Arabidopsis thaliana Oxygen-evolving enhancer protein 1-1, chloroplastic (PSBO1)

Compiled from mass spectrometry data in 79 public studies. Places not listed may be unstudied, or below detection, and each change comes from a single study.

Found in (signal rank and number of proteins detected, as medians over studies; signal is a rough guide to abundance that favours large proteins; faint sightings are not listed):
- leaf [rank 8 of 2300 (16 studies, middle half 6 to 42)]
- shoot [rank 22 of 4100 (6 studies, 9 to 1300)]
- seedling (Arabidopsis thaliana with Actinacidiphila cocklensis) [rank 19 of 2400 (1 study)]
- seedling [rank 26 of 3800 (19 studies, middle half 14 to 84)]
- seedling (Arabidopsis thaliana with Actinacidiphila bryophytorum) [rank 24 of 2400 (1 study)]
- whole plant [rank 47 of 4800 (4 studies, 16 to 660)]
- leaf epidermis (Arabidopsis thaliana with Fusarium graminearum) [rank 97 of 3600 (1 study)]
- leaf epidermis [rank 110 of 3700 (1 study)]
- rosette [rank 130 of 2500 (5 studies, 13 to 250)]
- embryo [rank 170 of 1900 (1 study)]
- dry seed [rank 390 of 2800 (1 study)]
- mature pollen [rank 510 of 3700 (1 study)]
- root [rank 960 of 3900 (2 studies, 210 to 1700)]
- seed [rank 1300 of 4600 (2 studies, 980 to 1700)]
- cell suspension culture [rank 2300 of 4800 (1 study)]

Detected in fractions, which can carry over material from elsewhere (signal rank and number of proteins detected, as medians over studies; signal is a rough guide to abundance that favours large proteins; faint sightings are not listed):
- leaf, thylakoid membranes [rank 4 of 1100 (3 studies, 3 to 7)]
- leaf, chloroplasts [rank 7 of 1400 (1 study)]
- shoot, thylakoids [rank 12 of 2600 (1 study)]
- chloroplasts [rank 11 of 2000 (2 studies, 4 to 18)]
- leaf, membranes [rank 14 of 2600 (1 study)]
- seedling, heat-stable proteome [rank 10 of 650 (1 study)]
- thylakoid, grana [rank 9 of 240 (1 study)]
- leaf, cell wall [rank 31 of 2300 (1 study)]
- leaf, thylakoid BN-PAGE band 3 [rank 13 of 380 (1 study)]
- leaf, soluble fraction [rank 32 of 2000 (2 studies, 27 to 37)]
- leaf, thylakoid BN-PAGE band 1 [rank 23 of 460 (1 study)]
- leaf, thylakoid BN-PAGE band 2 [rank 26 of 440 (1 study)]
- leaf, endogenous peptides [rank 21 of 210 (1 study)]
- thylakoid, stroma lamellae [rank 39 of 410 (1 study)]
- inflorescence, nuclei-enriched extract [rank 150 of 3200 (1 study)]
- hypocotyl, cytosol [rank 110 of 1700 (1 study)]
- hypocotyl, membranes [rank 88 of 910 (1 study)]
- root, plasma membrane [rank 220 of 4800 (1 study)]
- cotyledon, soluble fraction [rank 190 of 1800 (1 study)]
- leaf, Golgi apparatus [rank 150 of 730 (1 study)]
- leaf, ammonium sulfate fraction [rank 240 of 1300 (1 study)]
- leaf, apoplastic fluid [rank 310 of 1300 (1 study)]
- leaf nuclei, nuclear extract [rank 410 of 1600 (1 study)]
- leaf apoplast, apoplastic fluid (Arabidopsis thaliana with Albugo laibachii) [rank 580 of 2000 (1 study)]
- cell suspension culture, soluble fraction [rank 1600 of 6000 (1 study)]

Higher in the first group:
- YFP-AFP2 overexpression vs Col-0 wild type, in dry seeds of Arabidopsis thaliana: 2.3-fold (n=3)
- YFP-AFP2 overexpression vs dwa1 dwa2 double mutant, both in dwa1 dwa2 background, in dry seeds of Arabidopsis thaliana: 4.9-fold (n=3)
- 48 h vs 26 h after imbibition, in seeds of Arabidopsis thaliana Col-0: 19-fold (n=3)
- 72 h vs 48 h after imbibition, in seeds of Arabidopsis thaliana Col-0: 15-fold (n=3)
- 8 h white light vs 0 h (etiolated), in whole seedlings of Arabidopsis thaliana Col-0 grown 3 days in the dark: 2-fold (n=3)
- 12 h white light vs 0 h (etiolated), in whole seedlings of Arabidopsis thaliana Col-0 grown 3 days in the dark: 2.9-fold (n=3)
- 24 h white light vs 0 h (etiolated), in whole seedlings of Arabidopsis thaliana Col-0 grown 3 days in the dark: 8.2-fold (n=3)
- 48 h white light vs 0 h (etiolated), in whole seedlings of Arabidopsis thaliana Col-0 grown 3 days in the dark: 15-fold (n=3); this study has 2 more such comparisons
- light-grown vs dark-grown, in Arabidopsis thaliana cell suspension cultures: 23-fold (n=4)

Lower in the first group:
- iron deficiency vs control, in rosette leaves of hydroponically grown Arabidopsis thaliana Col-0 plants: 2.3-fold (n=4)
- simultaneous copper and iron deficiency vs control, in rosette leaves of hydroponically grown Arabidopsis thaliana Col-0 plants: 2.1-fold (n=4)
- amiNAA10 knockdown vs wild type, in leaves of Arabidopsis thaliana: 1.7-fold (n=3)
- gun1-101 clpc1 double mutant (20 days) vs wild type (11 days), in seedlings of Arabidopsis thaliana Col-0: 3.4-fold (n=3)
- bpg2-2 mutant vs wild type, in 3-day-old Arabidopsis thaliana seedlings: 2.9-fold (n=3)
- bpg2 mutant with heterozygous uS10c deletion vs wild type, in 3-day-old Arabidopsis thaliana seedlings: 7.5-fold (n=3)
- lincomycin vs untreated, in Col-0, in 6-day-old Arabidopsis thaliana Col-0 seedlings: 24-fold (n=3)
- lincomycin vs untreated, in gun1-102 mutant, in 6-day-old Arabidopsis thaliana gun1-102 mutant seedlings: 32-fold (n=3)
- var1-1 mutant vs wild type, under cold stress at 12 °C, in whole Arabidopsis thaliana plants: 3.3-fold (n=3)
- proUBQ10::sfGFP-MfnG (OMY-producing) vs wild type, in shoots of 14-day-old Arabidopsis thaliana seedlings grown on MS Gelzan plates: 2.1-fold (n=3)
- nitrogen starvation vs control with nitrogen, in Arabidopsis thaliana Col-0 plants: 1.9-fold (n=4)
- nitrogen starvation vs control with nitrogen, in atg5 knockout, in Arabidopsis thaliana plants: 2.1-fold (n=4)
- nitrogen starvation vs control with nitrogen, in atg7 knockout, in Arabidopsis thaliana plants: 2-fold (n=4)
- nitrogen starvation vs control with nitrogen, in atg8 nine-gene mutant, in Arabidopsis thaliana plants: 2.2-fold (n=4)